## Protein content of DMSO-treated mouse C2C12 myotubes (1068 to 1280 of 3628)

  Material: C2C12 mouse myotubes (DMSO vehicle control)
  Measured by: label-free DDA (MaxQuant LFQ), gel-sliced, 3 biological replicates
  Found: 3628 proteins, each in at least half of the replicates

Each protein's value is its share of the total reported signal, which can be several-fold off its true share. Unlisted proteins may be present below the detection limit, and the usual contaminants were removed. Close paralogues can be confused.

1068. Grhpr, Glyoxylate reductase/hydroxypyruvate reductase — 0.013%
1069. Tmx4, Thioredoxin-related transmembrane protein 4 — 0.013%
1070. Lap3, Cytosol aminopeptidase — 0.013%
1071. Scarb2, Lysosome membrane protein 2 — 0.013%
1072. Ostf1, Osteoclast-stimulating factor 1 — 0.013%
1073. Lman1, Protein ERGIC-53 — 0.013%
1074. Chmp3, Charged multivesicular body protein 3 — 0.013%
1075. Mark2, Serine/threonine-protein kinase MARK2 — 0.013%
1076. Strn3, Striatin-3 — 0.013%
1077. Cavin4, Caveolae-associated protein 4 — 0.013%
1078. Chp1, Calcineurin B homologous protein 1 — 0.013%
1079. Akr1a1, Aldo-keto reductase family 1 member A1 — 0.012%
1080. Cand1, Cullin-associated NEDD8-dissociated protein 1 — 0.012%
1081. Slc25a24, Mitochondrial adenyl nucleotide antiporter SLC25A24 — 0.012%
1082. Nubp2, Cytosolic Fe-S cluster assembly factor NUBP2 — 0.012%
1083. Aacs, Acetoacetyl-CoA synthetase — 0.012%
1084. Galk1, Galactokinase — 0.012%
1085. Uap1l1, UDP-N-acetylhexosamine pyrophosphorylase-like protein 1 — 0.012%
1086. Rab40b, Ras-related protein Rab-40B — 0.012%
1087. Cpne1, Copine-1 — 0.012%
1088. Cc2d2a, Coiled-coil and C2 domain-containing protein 2A — 0.012%
1089. Rraga/Rragb, Ras-related GTP-binding protein A — 0.012%
1090. Ddb1, DNA damage-binding protein 1 — 0.012%
1091. Fbxo6, F-box only protein 6 — 0.012%
1092. Tmem65, Transmembrane protein 65 — 0.012%
1093. Eif3d, Eukaryotic translation initiation factor 3 subunit D — 0.012%
1094. Myo1c, Unconventional myosin-Ic — 0.012%
1095. Adrm1, Proteasomal ubiquitin receptor ADRM1 — 0.012%
1096. Get3, ATPase GET3 — 0.012%
1097. Mrps7, Small ribosomal subunit protein uS7m — 0.012%
1098. Snd1, Staphylococcal nuclease domain-containing protein 1 — 0.012%
1099. Arl8a, ADP-ribosylation factor-like protein 8A — 0.012%
1100. Mrpl46, Large ribosomal subunit protein mL46 — 0.012%
1101. Gnai2, Guanine nucleotide-binding protein G(i) subunit alpha-2 — 0.012%
1102. Cab39, Calcium-binding protein 39 — 0.012%
1103. Ncbp2, Nuclear cap-binding protein subunit 2 — 0.012%
1104. Acadsb, Short/branched chain specific acyl-CoA dehydrogenase, mitochondrial — 0.012%
1105. Slc25a10, Mitochondrial dicarboxylate carrier — 0.012%
1106. Fbll1, RNA 2'-O-methyltransferase FBLL1 — 0.012%
1107. Scrn1, Secernin-1 — 0.012%
1108. Ndufv1, NADH dehydrogenase [ubiquinone] flavoprotein 1, mitochondrial — 0.012%
1109. Psmg2, Proteasome assembly chaperone 2 — 0.012%
1110. Tnnt3, Troponin T, fast skeletal muscle — 0.012%
1111. Mat2b, Methionine adenosyltransferase 2 subunit beta — 0.012%
1112. Cops3, COP9 signalosome complex subunit 3 — 0.012%
1113. Mapre3, Microtubule-associated protein RP/EB family member 3 — 0.012%
1114. Plpp1, Phospholipid phosphatase 1 — 0.012%
1115. Ipo5, Importin-5 — 0.012%
1116. Prorsd1, Prolyl-tRNA synthetase associated domain-containing protein 1 — 0.012%
1117. Rars1, Arginine--tRNA ligase, cytoplasmic — 0.012%
1118. Pef1, Peflin — 0.012%
1119. Ugp2, UTP--glucose-1-phosphate uridylyltransferase — 0.012%
1120. Dnm2, Dynamin-2 — 0.012%
1121. Itm2b, Integral membrane protein 2B — 0.012%
1122. Pip4p2, Type 2 phosphatidylinositol 4,5-bisphosphate 4-phosphatase — 0.012%
1123. Hnrnpf, Heterogeneous nuclear ribonucleoprotein F — 0.012%
1124. Pbxip1, Pre-B-cell leukemia transcription factor-interacting protein 1 — 0.012%
1125. Gadd45gip1, Large ribosomal subunit protein mL64 — 0.012%
1126. Ola1, Obg-like ATPase 1 — 0.012%
1127. Crk, Adapter molecule crk — 0.011%
1128. Golga7, Golgin subfamily A member 7 — 0.011%
1129. Rufy3, Protein RUFY3 — 0.011%
1130. Cdk2, Cyclin-dependent kinase 2 — 0.011%
1131. Cops2, COP9 signalosome complex subunit 2 — 0.011%
1132. Prune2, Protein prune homolog 2 — 0.011%
1133. Cars1, Cysteine--tRNA ligase, cytoplasmic — 0.011%
1134. Selenot, Thioredoxin reductase-like selenoprotein T — 0.011%
1135. Qdpr, Dihydropteridine reductase — 0.011%
1136. Nipsnap3b, Protein NipSnap homolog 3B — 0.011%
1137. Synpo2, Synaptopodin-2 — 0.011%
1138. Virma, Protein virilizer homolog — 0.011%
1139. Nrxn3, Neurexin-3 — 0.011%
1140. Dctn1, Dynactin subunit 1 — 0.011%
1141. Arhgef2, Rho guanine nucleotide exchange factor 2 — 0.011%
1142. Apex1, DNA repair nuclease/redox regulator APEX1 — 0.011%
1143. Ube2z, Ubiquitin-conjugating enzyme E2 Z — 0.011%
1144. Dnajb6, DnaJ homolog subfamily B member 6 — 0.011%
1145. Psmd5, 26S proteasome non-ATPase regulatory subunit 5 — 0.011%
1146. Vars1, Valine--tRNA ligase — 0.011%
1147. Mcrip1, Mapk-regulated corepressor-interacting protein 1 — 0.011%
1148. Mrpl48, Large ribosomal subunit protein mL48 — 0.011%
1149. Tmpo, Lamina-associated polypeptide 2, isoforms beta/delta/epsilon/gamma — 0.011%
1150. Cnn2, Calponin-2 — 0.011%
1151. Rps28, Small ribosomal subunit protein eS28 — 0.011%
1152. Otud6b, Deubiquitinase OTUD6B — 0.011%
1153. Npr2, Atrial natriuretic peptide receptor 2 — 0.011%
1154. Mrps2, Small ribosomal subunit protein uS2m — 0.011%
1155. Eci1, Enoyl-CoA delta isomerase 1, mitochondrial — 0.011%
1156. Dnajb11, DnaJ homolog subfamily B member 11 — 0.011%
1157. Ank1, Ankyrin-1 — 0.011%
1158. Arhgap1, Rho GTPase-activating protein 1 — 0.011%
1159. Ppdpf, Pancreatic progenitor cell differentiation and proliferation factor — 0.011%
1160. Mien1, Migration and invasion enhancer 1 — 0.011%
1161. Ca13, Carbonic anhydrase 13 — 0.011%
1162. Nit1, Deaminated glutathione amidase — 0.011%
1163. Praf2, PRA1 family protein 2 — 0.011%
1164. Ap3s1, AP-3 complex subunit sigma-1 — 0.011%
1165. Ndufs2, NADH dehydrogenase [ubiquinone] iron-sulfur protein 2, mitochondrial — 0.011%
1166. Ganab, Neutral alpha-glucosidase AB — 0.011%
1167. Map1s, Microtubule-associated protein 1S — 0.011%
1168. Ndufs1, NADH-ubiquinone oxidoreductase 75 kDa subunit, mitochondrial — 0.011%
1169. Hspb3, Heat shock protein beta-3 — 0.011%
1170. Gnpda1, Glucosamine-6-phosphate deaminase 1 — 0.011%
1171. Aldh3b1, Aldehyde dehydrogenase family 3 member B1 — 0.011%
1172. Tmed1, Transmembrane emp24 domain-containing protein 1 — 0.011%
1173. Ncs1, Neuronal calcium sensor 1 — 0.011%
1174. Mgst3, Glutathione S-transferase 3, mitochondrial — 0.011%
1175. Cops4, COP9 signalosome complex subunit 4 — 0.011%
1176. Syncrip, Heterogeneous nuclear ribonucleoprotein Q — 0.011%
1177. Mpc2, Mitochondrial pyruvate carrier 2 — 0.011%
1178. Igf2, Insulin-like growth factor 2 — 0.011%
1179. Cybc1, Cytochrome b-245 chaperone 1 — 0.011%
1180. Niban2, Protein Niban 2 — 0.011%
1181. Psmd4, 26S proteasome non-ATPase regulatory subunit 4 — 0.011%
1182. Acly, ATP-citrate synthase — 0.011%
1183. Pgm1, Phosphoglucomutase-1 — 0.011%
1184. Kpna1, Importin subunit alpha-5 — 0.01%
1185. Mrpl2, Large ribosomal subunit protein uL2m — 0.01%
1186. Irgq, Immunity-related GTPase family Q protein — 0.01%
1187. Myh7, Myosin-7 — 0.01%
1188. Sco2, Protein SCO2 homolog, mitochondrial — 0.01%
1189. Ugdh, UDP-glucose 6-dehydrogenase — 0.01%
1190. Capza1, F-actin-capping protein subunit alpha-1 — 0.01%
1191. Ttc9c, Tetratricopeptide repeat protein 9C — 0.01%
1192. Echdc2, Enoyl-CoA hydratase domain-containing protein 2, mitochondrial — 0.01%
1193. Glrx2, Glutaredoxin-2, mitochondrial — 0.01%
1194. Usp14, Ubiquitin carboxyl-terminal hydrolase 14 — 0.01%
1195. Get4, Golgi to ER traffic protein 4 homolog — 0.01%
1196. Eif4b, Eukaryotic translation initiation factor 4B — 0.01%
1197. Aldh3a1, Aldehyde dehydrogenase, dimeric NADP-preferring — 0.01%
1198. Acyp1, Acylphosphatase-1 — 0.01%
1199. Ryr1, Ryanodine receptor 1 — 0.01%
1200. Sccpdh, Saccharopine dehydrogenase-like oxidoreductase — 0.01%
1201. Nt5c3b, 7-methylguanosine phosphate-specific 5'-nucleotidase — 0.01%
1202. Ift25, Intraflagellar transport protein 25 homolog — 0.01%
1203. Klhl40, Kelch-like protein 40 — 0.01%
1204. Aip, AH receptor-interacting protein — 0.01%
1205. Acot7, Cytosolic acyl coenzyme A thioester hydrolase — 0.01%
1206. Serbp1, SERPINE1 mRNA-binding protein 1 — 0.01%
1207. Hdlbp, Vigilin — 0.01%
1208. Fkbp4, Peptidyl-prolyl cis-trans isomerase FKBP4 — 0.01%
1209. Pdia4, Protein disulfide-isomerase A4 — 0.01%
1210. Pmpca, Mitochondrial-processing peptidase subunit alpha — 0.01%
1211. Itgb5, Integrin beta-5 — 0.01%
1212. Hk1, Hexokinase-1 — 0.01%
1213. Adprh, ADP-ribosylhydrolase ARH1 — 0.01%
1214. Atp6v1h, V-type proton ATPase subunit H — 0.01%
1215. Trappc5, Trafficking protein particle complex subunit 5 — 0.01%
1216. Slc3a2, Amino acid transporter heavy chain SLC3A2 — 0.01%
1217. Gnas, Guanine nucleotide-binding protein G(s) subunit alpha isoforms short — 0.01%
1218. U2af1, Splicing factor U2AF 35 kDa subunit — 0.01%
1219. Tnfaip8, Tumor necrosis factor alpha-induced protein 8 — 0.01%
1220. Bak1, Bcl-2 homologous antagonist/killer — 0.01%
1221. Dnm1l, Dynamin-1-like protein — 0.01%
1222. Lrp1, Prolow-density lipoprotein receptor-related protein 1 — 0.01%
1223. Gsr, Glutathione reductase, mitochondrial — 0.0099%
1224. Commd7, COMM domain-containing protein 7 — 0.0099%
1225. Lars1, Leucine--tRNA ligase, cytoplasmic — 0.0099%
1226. Atp6v1a, V-type proton ATPase catalytic subunit A — 0.0099%
1227. Mxra7, Matrix-remodeling-associated protein 7 — 0.0099%
1228. Phospho1, Phosphoethanolamine/phosphocholine phosphatase — 0.0099%
1229. Dpp3, Dipeptidyl peptidase 3 — 0.0099%
1230. Eif3l, Eukaryotic translation initiation factor 3 subunit L — 0.0098%
1231. Ppp4c, Serine/threonine-protein phosphatase 4 catalytic subunit — 0.0098%
1232. Ntmt1, N-terminal Xaa-Pro-Lys N-methyltransferase 1 — 0.0098%
1233. Cdipt, CDP-diacylglycerol--inositol 3-phosphatidyltransferase — 0.0098%
1234. Copa, Coatomer subunit alpha — 0.0097%
1235. Sgta, Small glutamine-rich tetratricopeptide repeat-containing protein alpha — 0.0097%
1236. Hspa1a/Hspa1b, Heat shock 70 kDa protein 1A — 0.0097%
1237. Vwa5a, von Willebrand factor A domain-containing protein 5A — 0.0097%
1238. Pop7, Ribonuclease P protein subunit p20 — 0.0097%
1239. Pole3, DNA polymerase epsilon subunit 3 — 0.0097%
1240. Sec31a, Protein transport protein Sec31A — 0.0097%
1241. Dctn2, Dynactin subunit 2 — 0.0097%
1242. Kcp, Kielin/chordin-like protein — 0.0096%
1243. Trappc2, Trafficking protein particle complex subunit 2 — 0.0096%
1244. Ipo7, Importin-7 — 0.0096%
1245. Kpna3, Importin subunit alpha-4 — 0.0096%
1246. Sap18, Histone deacetylase complex subunit SAP18 — 0.0096%
1247. Amacr, Alpha-methylacyl-CoA racemase — 0.0096%
1248. Pex19, Peroxisomal biogenesis factor 19 — 0.0095%
1249. Ctnna1, Catenin alpha-1 — 0.0095%
1250. Copz2, Coatomer subunit zeta-2 — 0.0095%
1251. Pcca, Propionyl-CoA carboxylase alpha chain, mitochondrial — 0.0095%
1252. Denr, Density-regulated protein — 0.0095%
1253. Copb2, Coatomer subunit beta' — 0.0095%
1254. Mecr, Enoyl-[acyl-carrier-protein] reductase, mitochondrial — 0.0095%
1255. Necap2, Adaptin ear-binding coat-associated protein 2 — 0.0095%
1256. Cd109, CD109 antigen — 0.0095%
1257. Sec11c, Signal peptidase complex catalytic subunit SEC11C — 0.0095%
1258. Gnb1, Guanine nucleotide-binding protein G(I)/G(S)/G(T) subunit beta-1 — 0.0095%
1259. Trim54, Tripartite motif-containing protein 54 — 0.0094%
1260. Trim28, Transcription intermediary factor 1-beta — 0.0094%
1261. Timm50, Mitochondrial import inner membrane translocase subunit TIM50 — 0.0094%
1262. Nmral1, NmrA-like family domain-containing protein 1 — 0.0094%
1263. Sorbs2, Sorbin and SH3 domain-containing protein 2 — 0.0094%
1264. Tm9sf3, Transmembrane 9 superfamily member 3 — 0.0093%
1265. Ppp6c, Serine/threonine-protein phosphatase 6 catalytic subunit — 0.0093%
1266. Sfxn1, Sideroflexin-1 — 0.0093%
1267. Bloc1s3, Biogenesis of lysosome-related organelles complex 1 subunit 3 — 0.0093%
1268. Emd, Emerin — 0.0093%
1269. Cpt2, Carnitine O-palmitoyltransferase 2, mitochondrial — 0.0093%
1270. Coq7, NADPH-dependent 3-demethoxyubiquinone 3-hydroxylase, mitochondrial — 0.0092%
1271. Eif2s2, Eukaryotic translation initiation factor 2 subunit 2 — 0.0091%
1272. Mrpl44, Large ribosomal subunit protein mL44 — 0.0091%
1273. Rab4b, Ras-related protein Rab-4B — 0.0091%
1274. Gosr2, Golgi SNAP receptor complex member 2 — 0.0091%
1275. Mtdh, Protein LYRIC — 0.0091%
1276. Opa3, Optic atrophy 3 protein homolog — 0.0091%
1277. Pno1, RNA-binding protein PNO1 — 0.0091%
1278. Hnrnph2, Heterogeneous nuclear ribonucleoprotein H2 — 0.0091%
1279. Septin9, Septin-9 — 0.0091%
1280. Echdc1, Ethylmalonyl-CoA decarboxylase — 0.0091%